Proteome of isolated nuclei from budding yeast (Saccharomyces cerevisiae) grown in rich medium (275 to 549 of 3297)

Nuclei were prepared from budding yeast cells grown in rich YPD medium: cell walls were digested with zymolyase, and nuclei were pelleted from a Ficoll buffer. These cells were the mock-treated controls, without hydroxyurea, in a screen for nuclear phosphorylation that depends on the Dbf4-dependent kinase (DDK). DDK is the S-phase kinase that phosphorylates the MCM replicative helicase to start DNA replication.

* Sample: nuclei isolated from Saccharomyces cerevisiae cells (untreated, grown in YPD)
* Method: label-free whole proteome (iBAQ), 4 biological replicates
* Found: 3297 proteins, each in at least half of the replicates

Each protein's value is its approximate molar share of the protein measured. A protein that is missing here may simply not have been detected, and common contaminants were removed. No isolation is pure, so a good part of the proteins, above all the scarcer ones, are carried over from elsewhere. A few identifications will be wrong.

Gene	Protein name	Abundance (ppm)
CTS1	Endochitinase	680
MDJ1	DnaJ homolog 1, mitochondrial	680
CCS1	Superoxide dismutase 1 copper chaperone	680
COX2	Cytochrome c oxidase subunit 2	680
MCA1	Metacaspase-1	680
TMA7	Translation machinery-associated protein 7	680
STM1	Suppressor protein STM1	680
GUA1	GMP synthase [glutamine-hydrolyzing]	670
RNR2	Ribonucleoside-diphosphate reductase small chain 1	670
TIF6	Eukaryotic translation initiation factor 6	670
YHR020W	Putative proline--tRNA ligase YHR020W	660
DBP3	ATP-dependent RNA helicase DBP3	660
LAT1	Dihydrolipoyllysine-residue acetyltransferase component of pyruvate dehydrogenase complex, mitochondrial	660
LIA1	Deoxyhypusine hydroxylase	660
DBP2	ATP-dependent RNA helicase DBP2	640
ARF1	ADP-ribosylation factor 1	630
ERP1	Protein ERP1	620
RPA49	DNA-directed RNA polymerase I subunit RPA49	620
ADH3	Alcohol dehydrogenase 3, mitochondrial	620
APT1	Adenine phosphoribosyltransferase 1	620
WBP1	Dolichyl-diphosphooligosaccharide--protein glycosyltransferase subunit WBP1	610
PUB1	Nuclear and cytoplasmic polyadenylated RNA-binding protein PUB1	610
GCS1	ADP-ribosylation factor GTPase-activating protein GCS1	600
YPT7	Ypt/Rab-type GTPase YPT7	600
ARB1	ABC transporter ATP-binding protein ARB1	600
CYB5	Cytochrome b5	600
IDP1	Isocitrate dehydrogenase [NADP], mitochondrial	590
AAH1	Adenine deaminase	590
RPB9	DNA-directed RNA polymerase II subunit RPB9	590
MAM33	Mitochondrial acidic protein MAM33	590
RPL29	Large ribosomal subunit protein eL29	590
SHM2	Serine hydroxymethyltransferase, cytosolic	580
OAC1	Mitochondrial oxaloacetate transport protein	580
CIR1	Probable electron transfer flavoprotein subunit beta	580
ABF1	ARS-binding factor 1	580
BMH1	Protein BMH1	580
TOH1	Probable circularly permuted 1,3-beta-glucanase YJL171C	580
CPR3	Peptidyl-prolyl cis-trans isomerase C, mitochondrial	570
LSC1	Succinate--CoA ligase [ADP-forming] subunit alpha, mitochondrial	570
TAL1	Transaldolase	570
ERG1	Squalene epoxidase ERG1	570
ARC1	tRNA-aminoacylation cofactor ARC1	570
MES1	Methionine--tRNA ligase, cytoplasmic	570
ROK1	ATP-dependent RNA helicase ROK1	560
HOM3	Aspartokinase	560
SDH2	Succinate dehydrogenase [ubiquinone] iron-sulfur subunit, mitochondrial	560
NHP2	H/ACA ribonucleoprotein complex subunit NHP2	560
RPB8	DNA-directed RNA polymerases I, II, and III subunit RPABC3	560
GSF2	Glucose-signaling factor 2	560
CBP6	Cytochrome B pre-mRNA-processing protein 6	560
ALO1	D-arabinono-1,4-lactone oxidase	560
END3	Actin cytoskeleton-regulatory complex protein END3	560
NCB2	Negative cofactor 2 complex subunit beta	560
QCR10	Cytochrome b-c1 complex subunit 10, mitochondrial	560
ASP1	L-asparaginase 1	560
PMI40	Mannose-6-phosphate isomerase	550
PIL1	Sphingolipid long chain base-responsive protein PIL1	550
MIM2	Mitochondrial import protein 2	550
ATP17	ATP synthase subunit f, mitochondrial	550
TAF14	Transcription initiation factor TFIID subunit 14	550
CMD1	Calmodulin	550
TUB1	Tubulin alpha-1 chain	540
YPT31	GTP-binding protein YPT31/YPT8	540
PDR5	Pleiotropic ABC efflux transporter of multiple drugs	540
HEM1	5-aminolevulinate synthase, mitochondrial	530
PGA2	Processing of GAS1 and ALP protein 2	530
GAR1	H/ACA ribonucleoprotein complex subunit GAR1	530
IPP1	Inorganic pyrophosphatase	530
ASN1	Asparagine synthetase [glutamine-hydrolyzing] 1	530
YOP1	Protein YOP1	530
HXK1	Hexokinase-1	520
NCP1	NADPH--cytochrome P450 reductase	520
TRP5	Tryptophan synthase	520
TIM11	ATP synthase subunit e, mitochondrial	520
RPL43B/RPL43A	Large ribosomal subunit protein eL43B	520
ERG20	Farnesyl pyrophosphate synthase	520
VPS74	Vacuolar protein sorting-associated protein 74	510
ZUO1	Zuotin	510
HTB2	Histone H2B.2	510
GAS1	1,3-beta-glucanosyltransferase GAS1	510
UBC1	Ubiquitin-conjugating enzyme E2 1	510
URA7	CTP synthase 1	510
SFM1	Protein arginine N-methyltransferase SFM1	500
YPT1	GTP-binding protein YPT1	500
TIM50	Mitochondrial import inner membrane translocase subunit TIM50	500
SES1	Serine--tRNA ligase, cytoplasmic	500
CPR6	Peptidyl-prolyl cis-trans isomerase CPR6	490
PDA1	Pyruvate dehydrogenase E1 component subunit alpha, mitochondrial	490
KAP123	Importin subunit beta-4	490
YLR413W	Cell membrane protein YLR413W	490
NOP10	H/ACA ribonucleoprotein complex subunit NOP10	480
PRX1	Peroxiredoxin PRX1, mitochondrial	480
RPA34	DNA-directed RNA polymerase I subunit RPA34	480
FPR3	Peptidyl-prolyl cis-trans isomerase	470
HCH1	Hsp90 co-chaperone HCH1	470
VPS1	Vacuolar protein sorting-associated protein 1	470
SPB1	27S pre-rRNA (guanosine(2922)-2'-O)-methyltransferase	470
HTZ1	Histone H2A.Z	470
INH1	F(1)-ATPase inhibitor IF(1), mitochondrial	470
KRS1	Lysine--tRNA ligase, cytoplasmic	470
ZPR1	Zinc finger chaperone ZPR1	470
PRT1	Eukaryotic translation initiation factor 3 subunit B	470
GND1	6-phosphogluconate dehydrogenase, decarboxylating 1	460
SBH2	Protein transport protein SBH2	460
SDH1	Succinate dehydrogenase [ubiquinone] flavoprotein subunit, mitochondrial	460
MRPL13	Large ribosomal subunit protein mL50	460
YPT52	GTP-binding protein YPT52	460
GCV3	Glycine cleavage system H protein, mitochondrial	460
IDI1	Isopentenyl-diphosphate delta-isomerase	460
LYS12	Homoisocitrate dehydrogenase, mitochondrial	460
RLP7	Ribosome biogenesis protein RLP7	450
URA6	Uridylate kinase	440
MIC19	MICOS complex subunit MIC19	440
HYR1	Glutathione peroxidase-like peroxiredoxin HYR1	440
NUC1	Mitochondrial nuclease	440
OLE1	Acyl-CoA desaturase 1	440
ILV1	Threonine dehydratase, mitochondrial	440
MIS1	C-1-tetrahydrofolate synthase, mitochondrial	440
RHO3	GTP-binding protein RHO3	440
HTL1	High temperature lethal protein 1	440
LYS4	Homoaconitase, mitochondrial	430
RPB11	DNA-directed RNA polymerase II subunit RPB11	430
PGI1	Glucose-6-phosphate isomerase	430
GLC7	Serine/threonine-protein phosphatase PP1-2	430
RPA190	DNA-directed RNA polymerase I subunit RPA190	430
DED81	Asparagine--tRNA ligase, cytoplasmic	420
PAM17	Presequence translocated-associated motor subunit PAM17, mitochondrial	420
PEP4	Saccharopepsin	420
CDC42	Cell division control protein 42	410
BCP1	Protein BCP1	410
HLJ1	Protein HLJ1	410
MLC1	Myosin light chain 1	410
VPH1	V-type proton ATPase subunit a, vacuolar isoform	410
NPL3	Serine/arginine (SR)-type shuttling mRNA binding protein NPL3	410
RPT5	26S proteasome regulatory subunit 6A	400
QCR6	Cytochrome b-c1 complex subunit 6, mitochondrial	400
CIT1	Citrate synthase, mitochondrial	400
RSC8	Chromatin structure-remodeling complex protein RSC8	400
FPR4	FK506-binding protein 4	400
PFK2	ATP-dependent 6-phosphofructokinase subunit beta	400
EGD1	Nascent polypeptide-associated complex subunit beta-1	400
PDR16	Phosphatidylinositol transfer protein PDR16	400
RPO26	DNA-directed RNA polymerases I, II, and III subunit RPABC2	400
COX7	Cytochrome c oxidase subunit 7, mitochondrial	400
UBC7	Ubiquitin-conjugating enzyme E2 7	400
HXT3	Low-affinity glucose transporter HXT3	390
CYS3	Cystathionine gamma-lyase	390
PRO2	Gamma-glutamyl phosphate reductase	390
GLN1	Glutamine synthetase	390
NOP2	25S rRNA (cytosine(2870)-C(5))-methyltransferase	390
GDH1	NADP-specific glutamate dehydrogenase 1	390
MET6	5-methyltetrahydropteroyltriglutamate--homocysteine methyltransferase	390
CBR1	NADH-cytochrome b5 reductase 1	390
GAS3	Probable 1,3-beta-glucanosyltransferase GAS3	390
VMA10	V-type proton ATPase subunit G	390
MGM101	Mitochondrial genome maintenance protein MGM101	390
SCO1	Protein SCO1, mitochondrial	390
ERG9	Squalene synthase ERG9	380
GUS1	Glutamate--tRNA ligase, cytoplasmic	380
ADE57	Bifunctional purine biosynthetic protein ADE5,7	380
GIS2	Zinc finger protein GIS2	380
VAS1	Valine--tRNA ligase, mitochondrial	380
ERP2	Protein ERP2	380
EFM5	Protein-lysine N-methyltransferase EFM5	380
RPL24A	Large ribosomal subunit protein eL24A	380
YPR010C-A	UPF0495 protein YPR010C-A	380
PIM1	Lon protease homolog, mitochondrial	370
MRPL19	Large ribosomal subunit protein uL11m	370
YLR118C	Acyl-protein thioesterase 1	370
SCS2	Vesicle-associated membrane protein-associated protein SCS2	370
UTH1	Probable secreted beta-glucosidase UTH1	370
HEM2	Delta-aminolevulinic acid dehydratase	360
YME1	Mitochondrial inner membrane i-AAA protease supercomplex subunit YME1	360
YML6	Large ribosomal subunit protein uL4m	360
MGE1	GrpE protein homolog, mitochondrial	360
TIF5	Eukaryotic translation initiation factor 5	360
RPA135	DNA-directed RNA polymerase I subunit RPA135	360
SUB2	ATP-dependent RNA helicase SUB2	360
SAH1	Adenosylhomocysteinase	360
TDH2	Glyceraldehyde-3-phosphate dehydrogenase 2	360
CMC2	COX assembly mitochondrial protein 2	360
RNA1	Ran GTPase-activating protein 1	360
COX12	Cytochrome c oxidase subunit 12, mitochondrial	350
ETT1	Enhancer of translation termination 1	350
RVB2	RuvB-like protein 2	350
TKL1	Transketolase 1	350
MIC10	MICOS complex subunit MIC10	350
SAM2	S-adenosylmethionine synthase 2	350
CAM1	Elongation factor 1-gamma 1	350
RPN12	26S proteasome regulatory subunit RPN12	350
HTS1	Histidine--tRNA ligase, mitochondrial	350
SBP1	Single-stranded nucleic acid-binding protein	350
TIM13	Mitochondrial import inner membrane translocase subunit TIM13	350
MCR1	NADH-cytochrome b5 reductase 2	350
MRPL40	Large ribosomal subunit protein uL24m	350
SPF1	Endoplasmic reticulum transmembrane helix translocase	350
SRV2	Adenylyl cyclase-associated protein	350
NDI1	Rotenone-insensitive NADH-ubiquinone oxidoreductase, mitochondrial	340
SCW4	Probable family 17 glucosidase SCW4	340
TRX2	Thioredoxin-2	340
SEC63	Protein translocation protein SEC63	340
SBH1	Protein transport protein SBH1	340
PUT1	Proline dehydrogenase, mitochondrial	340
FPR2	Peptidyl-prolyl cis-trans isomerase FPR2	340
MRPL17	Large ribosomal subunit protein mL46	340
MRPL15	Large ribosomal subunit protein mL57	340
VMA13	V-type proton ATPase subunit H	330
LCP5	U3 small nucleolar ribonucleoprotein protein LCP5	330
MRPL4	Large ribosomal subunit protein uL29m	330
EHT1	Medium-chain fatty acid ethyl ester synthase/esterase 2	330
KES1	Oxysterol-binding protein homolog 4	330
MSS116	ATP-dependent RNA helicase MSS116, mitochondrial	330
SEC4	Ras-related protein SEC4	330
TOP1	DNA topoisomerase 1	330
URA2	Multifunctional protein URA2	330
RPB2	DNA-directed RNA polymerase II subunit RPB2	330
BUR6	Negative cofactor 2 complex subunit alpha	330
SSH1	Sec sixty-one protein homolog	330
ERG27	3-keto-steroid reductase ERG27	330
YNR021W	UPF0674 endoplasmic reticulum membrane protein YNR021W	330
YMR099C	Glucose-6-phosphate 1-epimerase	330
SEC13	Protein transport protein SEC13	320
RTT106	Histone chaperone RTT106	320
SUP35	Eukaryotic peptide chain release factor GTP-binding subunit	320
YRB1	Ran-specific GTPase-activating protein 1	320
ERG10	Acetyl-CoA acetyltransferase	320
FES1	Hsp70 nucleotide exchange factor FES1	320
ISW1	ISWI chromatin-remodeling complex ATPase ISW1	320
SRM1	Guanine nucleotide exchange factor SRM1	320
SSA1	Heat shock protein SSA1	320
TIM8	Mitochondrial import inner membrane translocase subunit TIM8	320
ACC1	Acetyl-CoA carboxylase	320
RFA1	Replication factor A protein 1	310
URA1	Dihydroorotate dehydrogenase (fumarate)	310
MCM1	Pheromone receptor transcription factor	310
NAP1	Nucleosome assembly protein	310
TCD2	tRNA threonylcarbamoyladenosine dehydratase 2	310
COX14	Cytochrome c oxidase assembly protein COX14	310
YRO2	Protein YRO2	310
AAC1	ADP,ATP carrier protein 1	310
TRP2	Anthranilate synthase component 1	310
REP2	Partitioning protein REP2	310
HSP104	Heat shock protein 104	310
POB3	FACT complex subunit POB3	310
MRPL3	Large ribosomal subunit protein mL44	310
CDC3	Cell division control protein 3	300
CDC12	Cell division control protein 12	300
LSP1	Sphingolipid long chain base-responsive protein LSP1	300
IOC3	ISWI one complex protein 3	300
RPB3	DNA-directed RNA polymerase II subunit RPB3	300
DPB4	DNA polymerase epsilon subunit D	300
ARP4	Actin-related protein 4	300
MDY2	Ubiquitin-like protein MDY2	300
RPN10	26S proteasome regulatory subunit RPN10	300
RSM26	Small ribosomal subunit protein mS42	300
TIF11	Eukaryotic translation initiation factor 1A	300
CNB1	Calcineurin subunit B	300
HHO1	Histone H1	300
GRS1	Glycine--tRNA ligase 1, mitochondrial	300
RAS2	Ras-like protein 2	290
OST1	Dolichyl-diphosphooligosaccharide--protein glycosyltransferase subunit 1	290
RFC3	Replication factor C subunit 3	290
IMD3	Inosine-5'-monophosphate dehydrogenase 3	290
TSC13	Very-long-chain enoyl-CoA reductase	290
CAR1	Arginase	290
LIP5	Lipoyl synthase, mitochondrial	290
CRH1	Congo red hypersensitive protein 1	290
RPG1	Eukaryotic translation initiation factor 3 subunit A	290
FAA1	Long-chain-fatty-acid--CoA ligase 1	290
SLY1	Protein SLY1	280
ALD5	Aldehyde dehydrogenase 5, mitochondrial	280
KGD1	2-oxoglutarate dehydrogenase, mitochondrial	280
SAC1	Phosphatidylinositol-3-phosphatase SAC1	280
GLN4	Glutamine--tRNA ligase	280
STI1	Heat shock protein STI1	280